## Mycobacterium tuberculosis desA2 (Putative acyl-[acyl-carrier-protein] desaturase DesA2) [P9WNZ5]

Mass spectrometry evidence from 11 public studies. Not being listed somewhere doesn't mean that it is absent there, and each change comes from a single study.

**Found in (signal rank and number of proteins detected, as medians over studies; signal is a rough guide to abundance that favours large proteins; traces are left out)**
• cultured cells | #62 of 2000 (11 studies, middle half 26 to 260)

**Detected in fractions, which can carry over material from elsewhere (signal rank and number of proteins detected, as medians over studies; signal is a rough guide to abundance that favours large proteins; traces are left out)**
• cultured cells, culture medium | #32 of 780 (1 study)

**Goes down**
• Mycobacterium tuberculosis H37Ra cells grown in 7H9 medium with OADC; corramycin (0.125x MIC, 5 d) vs DMSO: 2.5× (n=4)
• cell lysate of Mycobacterium tuberculosis clinical isolate S169 cultures; acid stress pH 4.5 vs pH 6.5: 3.8× (n=3)
• culture supernatant of Mycobacterium tuberculosis; streptomycin and telaprevir vs streptomycin alone: 2.3× (n=3)